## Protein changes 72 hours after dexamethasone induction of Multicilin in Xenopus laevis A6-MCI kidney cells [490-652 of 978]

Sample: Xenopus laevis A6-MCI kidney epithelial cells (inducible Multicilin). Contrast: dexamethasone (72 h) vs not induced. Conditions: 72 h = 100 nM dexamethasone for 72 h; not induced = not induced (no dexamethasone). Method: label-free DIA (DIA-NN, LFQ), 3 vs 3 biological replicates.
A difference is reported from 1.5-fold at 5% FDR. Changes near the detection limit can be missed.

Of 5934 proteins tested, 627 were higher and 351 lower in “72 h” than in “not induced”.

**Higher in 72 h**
- cacybp.L, Calcyclin-binding protein [A0A1L8GMJ1] — 2.1x, 3/3 agree
- txlna.L, Alpha-taxilin isoform X1 [A0A8J0U6Z5] — 2.1x, 3/3 agree
- dock9.L, Dedicator of cytokinesis 9 L homeolog isoform X1 [A0A8J1M4S5] — 2.1x, 3/3 agree
- lipg.L, Endothelial lipase [A0A1L8I2X6] — 2.1x, 3/3 agree
- pde6d.L, Retinal rod rhodopsin-sensitive cGMP 3',5'-cyclic phosphodiesterase subunit delta [A0A8J0U4M8] — 2.1x, 3/3 agree
- nek8.S, NIMA-related kinase 8 S homeolog [Q6DD02] — 2.1x, 2/2 agree
- slc3a2.L, MGC53951 protein [Q7ZYQ1] — 2.1x, 3/3 agree
- nme6.L, Nucleoside diphosphate kinase [A0A1L8GZQ0] — 2.1x, 3/3 agree
- LOC108718411, NAD kinase 2, mitochondrial [A0A1L8I3A7] — 2.1x, 3/3 agree
- bbs1.L, Bardet-Biedl syndrome 1 protein isoform X1 [A0A1L8GK24] — 2.1x, 3/3 agree
- trpt1.L, 2'-phosphotransferase [A0A1L8GJQ3] — 2.1x, 3/3 agree
- rcan3.L, Calcipressin-3 [A0A1L8HFQ8] — 2.1x, 3/3 agree
- agpat2.S, 1-acyl-sn-glycerol-3-phosphate acyltransferase [A0A1L8F126] — 2.1x, 3/3 agree
- asns.L, Asparagine synthetase [glutamine-hydrolyzing] [A0A1L8FVT0] — 2.1x, 3/3 agree
- zdhhc13.L, Palmitoyltransferase [A0A1L8GID3] — 2.1x, 3/3 agree
- LOC108704680, Mucin-2 [A0A8J1LXP1] — 2.1x, 3/3 agree
- mdh1.L, Malate dehydrogenase [A0A8J0QHL7] — 2.1x, 3/3 agree
- hebp1, Heme-binding protein 1 [Q6NU05] — 2x, 3/3 agree
- LOC108717227, Cytochrome P450 2K4 [A0A1L8GBV7] — 2x, 3/3 agree
- LOC108702080, Kinesin-like protein [A0A1L8ERH9] — 2x, 3/3 agree
- ppid.L, Peptidyl-prolyl cis-trans isomerase D [A0A1L8HUD3] — 2x, 3/3 agree
- timm9.S, Mitochondrial import inner membrane translocase subunit [A0A8J1LNP1] — 2x, 3/3 agree
- arf1.S, ADP-ribosylation factor [Q8AVF6] — 2x, 3/3 agree
- gpsm1.L, G-protein-signaling modulator 1 isoform X1 [A0A1L8F625] — 2x, 3/3 agree
- rbms2.L, RNA-binding motif, single-stranded-interacting protein 2 isoform X1 [A0A8J0UGN9] — 2x, 3/3 agree
- znf585a.L, Gastrula zinc finger protein XlCGF48.2 isoform X1 [A0A8J0U5W3] — 2x, 3/3 agree
- fdxr.L, NADPH:adrenodoxin oxidoreductase, mitochondrial [Q5XGT9] — 2x, 3/3 agree
- siae.L, MGC68688 protein [Q6PB01] — 2x, 3/3 agree
- fgd4.L, FYVE, RhoGEF and PH domain-containing protein 4 isoform X1 [A0A8J1ML65] — 2x, 3/3 agree
- cars1.S, cysteine--tRNA ligase [A0A1L8GE24] — 2x, 3/3 agree
- MGC82327, Glutathione S-transferase omega [A0A1L8FJ84] — 2x, 3/3 agree
- XB5780651.S, Uncharacterized protein XB5780651.S [A0A8J0ULZ2] — 2x, 3/3 agree
- cyp4b1.2.L, Cytochrome P450 family 4 subfamily B member 1 L homeolog isoform X1 [A0A8J0UXC1] — 2x, 3/3 agree
- cyp4b1.5.L, LOC100036876 protein [A1L2K6] — 2x, 3/3 agree
- coq10a.S, Coenzyme Q-binding protein COQ10 homolog A, mitochondrial-like [A0A1L8H9L4] — 2x, 3/3 agree
- rab23.S, MGC82152 protein [Q6DJJ0] — 2x, 3/3 agree
- stard13.L, StAR-related lipid transfer protein 13 isoform X3 [A0A8J1MBW7] — 1.9x, 3/3 agree
- glul-like.1.S, Glutamine synthetase [Q7SZ38] — 1.9x, 3/3 agree
- LOC108706615, Sorbin and SH3 domain-containing protein 2 isoform X6 [A0A8J1M152] — 1.9x, 3/3 agree
- bcl2l10.L, Anti-apoptotic protein NR13 [A0A1L8H0I4] — 1.9x, 3/3 agree
- ttc5.S, Tetratricopeptide repeat protein 5 isoform X1 [A0A1L8HPT6] — 1.9x, 3/3 agree
- rbl2.L, Retinoblastoma-like protein 2 isoform X1 [A0A1L8GKN3] — 1.9x, 3/3 agree
- enah.L, ENAH, actin regulator L homeolog [Q6GPL0] — 1.9x, 3/3 agree
- nudt7.L, Peroxisomal Coenzyme A diphosphatase NUDT7 [A0A1L8GKQ6] — 1.9x, 3/3 agree
- mecp2.S, Methyl-CpG-binding protein 2 [Q9YGC6] — 1.9x, 3/3 agree
- clip1.L, CAP-Gly domain-containing linker protein 1 isoform X1 [A0A8J1L1X9] — 1.9x, 3/3 agree
- hk1.L, hexokinase [Q6GQB4] — 1.9x, 3/3 agree
- XB22169562.L, Uncharacterized protein XB22169562.L [A0A1L8HXC3] — 1.9x, 3/3 agree
- tm9sf1.L, Transmembrane 9 superfamily member [A0A1L8HYZ6] — 1.9x, 3/3 agree
- ppp2r3b.L, PP2A B'' subunit PR48 [Q7T3S1] — 1.9x, 3/3 agree
- agfg1.L, Arf-GAP domain and FG repeat-containing protein 1 isoform X1 [A0A8J0VCR6] — 1.9x, 3/3 agree
- sptlc3.S, MGC130979 protein [Q2TAS1] — 1.9x, 3/3 agree
- lpl.S, Lipoprotein lipase [A0A1L8HN27] — 1.9x, 3/3 agree
- dcp2.S, M7GpppN-mRNA hydrolase isoform X1 [A0A1L8HR25] — 1.9x, 3/3 agree

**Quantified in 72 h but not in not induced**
- ttc24.L, Tetratricopeptide repeat protein 24 isoform X1 [A0A1L8FCC4] — 3/3 replicates
- ribc1.L, RIB43A domain with coiled-coils 1 L homeolog isoform X1 [A0A8J1LFA3] — 3/3 replicates
- cfap74.L, Cilia- and flagella-associated protein 74 [A0A1L8FM11] — 3/3 replicates
- ccp110.L, Centriolar coiled-coil protein of 110 kDa [A0A1L8EXP3] — 3/3 replicates
- unc119b-a, Protein unc-119 homolog B-A [Q66JA9] — 3/3 replicates
- rgs22.L, Regulator of G-protein signaling 22 isoform X1 [A0A1L8FZK1] — 3/3 replicates
- LOC108706690, WD repeat-containing protein 64 [A0A1L8HLZ0] — 3/3 replicates
- nhlrc4.L, E3 ubiquitin-protein ligase TRIM32 [A0A1L8EYD2] — 3/3 replicates
- mks1.L, Meckel syndrome type 1 protein [A1L105] — 3/3 replicates
- LOC108714161, Dynein regulatory complex subunit 7 [A0A1L8GLH4] — 3/3 replicates
- spag6.S, Sperm-associated antigen 6 [A0A1L8FQS2] — 3/3 replicates
- cfap206.L, Cilia- and flagella-associated protein 206 [A0A8J0VC76] — 3/3 replicates
- ribc1.S, LOC495993 protein [Q5PQ36] — 3/3 replicates
- LOC108695691, Cilia- and flagella-associated protein 58 [A0A8J1L902] — 3/3 replicates
- dnaaf9.L, Uncharacterized protein C20orf194 [A0A8J0TB97] — 3/3 replicates
- dlec1.L, Deleted in lung and Esophageal cancer protein 1 [A0A1L8FV39] — 3/3 replicates
- bbs2.S, Bardet-Biedl syndrome 2 protein homolog [A0A8J0V622] — 3/3 replicates
- LOC108698061, Death domain-containing protein 1 [A0A1L8HTI7] — 3/3 replicates
- gas2l2.L, GAS2-like protein 2A [A0A1L8HFX9] — 3/3 replicates
- ccdc33.L, Coiled-coil domain-containing protein 33 [A0A1L8GZY7] — 3/3 replicates
- LOC121403046, Coiled-coil domain-containing protein 17-like [A0A8J1MYL2] — 3/3 replicates
- LOC121398167, Ermin [A0A1L8EVZ2] — 3/3 replicates
- LOC108699390, Leucine-rich repeat-containing protein 71 [A0A1L8FCB3] — 3/3 replicates
- LOC108705424, Uncharacterized protein LOC108705424 isoform X1 [A0A310UA24] — 3/3 replicates
- LOC108710308, Ankyrin-2 isoform X1 [A0A8J1MW84] — 3/3 replicates
- plk1.L, Serine/threonine-protein kinase PLK [A0A1L8EYC7] — 3/3 replicates
- poc1a, POC1 centriolar protein homolog A [Q7T0P4] — 3/3 replicates
- cfap73.S, Coiled-coil domain-containing protein 42 like-2 isoform X1 [A0A1L8HPW5] — 3/3 replicates
- pnp.S, Purine nucleoside phosphorylase [A0A1L8HPU5] — 3/3 replicates
- cep95.L, Centrosomal protein 95kDa L homeolog [Q66IW9] — 3/3 replicates
- LOC108719568, Thiosulfate sulfurtransferase [A0A1L8FUQ5] — 3/3 replicates
- LOC108696419, Jhy protein homolog [A0A1L8FLB8] — 3/3 replicates
- LOC100036845, LOC100036845 protein [A1L1H6] — 3/3 replicates
- dnai3.L, Dynein intermediate chain 3, axonemal [A0A1L8GLK8] — 3/3 replicates
- LOC108701177, Testis-expressed protein 47 isoform X1 [A0A1L8EUZ5] — 3/3 replicates
- fbxl13.L, Dynein regulatory complex subunit 6 [A0A1L8GZA7] — 3/3 replicates
- rsph3.L, LOC100158369 protein [Q08B05] — 3/3 replicates
- irak1bp1, Interleukin-1 receptor-associated kinase 1-binding protein 1 homolog [Q08AV8] — 3/3 replicates
- slc5a3.L, Sodium/myo-inositol cotransporter [A0A1L8HCH8] — 3/3 replicates
- LOC121393044, Heat shock 70 kDa protein-like [A0A8J1LH03] — 3/3 replicates
- ass1, Argininosuccinate synthase [Q7ZWM4] — 3/3 replicates
- zdhhc23.L, Palmitoyltransferase [A0A1L8HBZ6] — 3/3 replicates
- LOC108716581, Uncharacterized protein LOC108716581 isoform X1 [A0A1L8G7A1] — 3/3 replicates
- ankar.L, Ankyrin and Armadillo repeat-containing protein [A0A1L8EX55] — 3/3 replicates
- cfap57.L, Cilia- and flagella-associated protein 57 [A0A1L8GM02] — 3/3 replicates
- cep120.L, Centrosomal protein 120kDa L homeolog isoform X1 [A0A1L8I1Q4] — 3/3 replicates
- rpgrip1l.L, protein fantom [A0A8J0V0X6] — 3/3 replicates
- pibf1.S, Progesterone immunomodulatory binding factor 1 S homeolog isoform X1 [A0A1L8H9I4] — 3/3 replicates
- LOC108713720, Uncharacterized protein C11orf16 homolog [A0A8J0V3Z2] — 3/3 replicates
- LOC100137623, Stathmin domain-containing protein 1 [A0A1L8FY36] — 3/3 replicates
- noct.S, MGC85016 protein [Q5FWL2] — 3/3 replicates
- LOC108705083, Sperm-associated antigen 8 [A0A310UBF7] — 3/3 replicates
- LOC108701237, Cilia- and flagella-associated protein 221 [A0A1L8EV80] — 3/3 replicates
- spef1.L, Sperm flagellar protein 1-like [A0A1L8HSL4] — 3/3 replicates

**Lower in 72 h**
- cxadr.L, Coxsackievirus and adenovirus receptor homolog isoform X1 [A0A1L8HCY3] — 1.8x, 3/3 agree
- tln2.S, Talin 2 S homeolog isoform X1 [A0A8J1LGB6] — 1.8x, 3/3 agree
- lgals2.L, Galectin [A0A8J0V035] — 1.8x, 3/3 agree
- creg1.L, protein CREG1 isoform X1 [A0A1L8HC47] — 1.7x, 3/3 agree
- tuba4b.S, Tubulin alpha chain [A0A8J0TSW8] — 1.7x, 3/3 agree
- dbn1.L, Drebrin isoform X1 [A0A1L8GXU9] — 1.7x, 3/3 agree
- LOC108706759, Uncharacterized protein LOC108706759 [A0A1L8HMF1] — 1.7x, 2/2 agree
- LOC108696078, Ankyrin-3 isoform X1 [A0A8J1L9C2] — 1.7x, 3/3 agree
- ppp6r2.L, Protein phosphatase 6 regulatory subunit 2 L homeolog isoform X1 [A0A8J1MI00] — 1.7x, 2/2 agree
- wwp2.S, E3 ubiquitin-protein ligase [A0A1L8GER6] — 1.7x, 2/2 agree
- LOC108696205, hexokinase [A0A1L8FJQ1] — 1.7x, 3/3 agree
- XB5962542.S, Uncharacterized protein LOC494812 isoform X1 [A0A8J0V4P1] — 1.7x, 3/3 agree
- pik3cb.S, phosphatidylinositol-4,5-bisphosphate 3-kinase [A0A1L8G4U9] — 1.7x, 3/3 agree
- plscr2.S, Phospholipid scramblase [A0A8J1KRU5] — 1.7x, 3/3 agree
- shroom2.L, Protein Shroom2 isoform X2 [A0A8J0UF25] — 1.7x, 3/3 agree
- XB5729910.S, Uncharacterized protein XB5729910.S isoform X1 [A0A1L8EM30] — 1.7x, 3/3 agree
- ubr1.L, E3 ubiquitin-protein ligase [A0A8J0TKT2] — 1.7x, 3/3 agree
- LOC108711733, A.superbus venom factor 1 [A0A8J1MQC5] — 1.7x, 3/3 agree
- LOC108709736, Phospholipid-transporting ATPase [A0A8J1MFL7] — 1.7x, 3/3 agree
- LOC108696525, Agrin [A0A8J1L6S5] — 1.7x, 3/3 agree
- LOC108709852, Signal transducer and activator of transcription [A0A8J0ULR0] — 1.7x, 3/3 agree
- wdr41.L, WD repeat-containing protein 41 [A0A1L8I2C2] — 1.7x, 3/3 agree
- smtnl2.L, Smoothelin-like protein 2 [A0A1L8HDV0] — 1.7x, 3/3 agree
- tns1.L, Tensin isoform X1 [A0A8J1LVK7] — 1.7x, 3/3 agree
- aacs.S, Acetoacetyl-CoA synthetase [A0A1L8HQJ8] — 1.7x, 3/3 agree
- lgals8.S, Galectin [A1L2W2] — 1.7x, 3/3 agree
- csrp2.L, Cysteine and Glycine rich protein 2 L homeolog isoform X1 [Q68FI9] — 1.7x, 3/3 agree
- swap70.S, Switch-associated protein 70 isoform X2 [A0A1L8GDS6] — 1.7x, 3/3 agree
- rab3d.L, Ras-related protein Rab-3 [Q3KQA5] — 1.7x, 3/3 agree
- kif13b.L, Kinesin 13B [B9UR70] — 1.7x, 3/3 agree
- LOC121397099, Ras-related protein Rab-7a-like [A0A8J1LI15] — 1.7x, 3/3 agree
- cttnbp2.L, Cortactin-binding protein 2 [A0A8J0UUD4] — 1.7x, 3/3 agree
- scin.L, MGC81993 protein [Q6DKE4] — 1.7x, 3/3 agree
- ywhah.L, MGC84451 protein [Q6DJE2] — 1.7x, 3/3 agree
- ifngr1.S, Interferon gamma receptor 1 [A0A1L8G2F8] — 1.7x, 3/3 agree
- kpna2.L, Importin subunit alpha [Q7ZYI0] — 1.7x, 3/3 agree
- actn1.L, Actinin alpha 1 L homeolog isoform X1 [A0A8J0T8J4] — 1.7x, 3/3 agree
- f11r.S, Junctional adhesion molecule A [A0A8J0TM99] — 1.7x, 3/3 agree
- pea15.L, Astrocytic phosphoprotein PEA-15 [A0A1L8FCQ0] — 1.7x, 3/3 agree
- mllt1.L, Protein ENL isoform X1 [A0A8J0U921] — 1.7x, 3/3 agree
- calb1.L, Calbindin [Q9YGX9] — 1.7x, 3/3 agree
- scpep1.L, Carboxypeptidase [Q5PQ28] — 1.7x, 3/3 agree
- LOC108699321, Pentraxin family member [A0A1L8FBB8] — 1.7x, 3/3 agree
- wdr81.L, WD repeat-containing protein 81 [A0A1L8HD92] — 1.7x, 2/2 agree
- fkbp1b.S, peptidylprolyl isomerase [Q5XG46] — 1.7x, 2/2 agree
- r3hdm1.S, R3H domain-containing protein 1 isoform X1 [A0A8J1LYK5] — 1.7x, 3/3 agree
- tp53bp2.S, Apoptosis-stimulating of p53 protein 2 isoform X1 [A0A1L8G181] — 1.7x, 2/2 agree
- timeless.L, Protein timeless homolog isoform X1 [A0A8J1M9S8] — 1.7x, 3/3 agree
- mgc75760.L, Homocysteine S-methyltransferase 1 [A0A1L8HH55] — 1.6x, 3/3 agree
- sdf4, 45 kDa calcium-binding protein [Q66JA6] — 1.6x, 3/3 agree
- hdac4.L, Histone deacetylase [A0A8J0TUT7] — 1.6x, 3/3 agree
- sh3bgrl.S, SH3 domain-binding glutamic acid-rich-like protein [A0A1L8F379] — 1.6x, 2/2 agree
- acp5.L, Tartrate-resistant acid phosphatase type 5 [A0A310UBJ0] — 1.6x, 3/3 agree
- syk.S, Tyrosine-protein kinase [A0A1L8HPI7] — 1.6x, 3/3 agree
- marcks.L, Myristoylated alanine-rich C-kinase substrate [A0A1L8G8S4] — 1.6x, 3/3 agree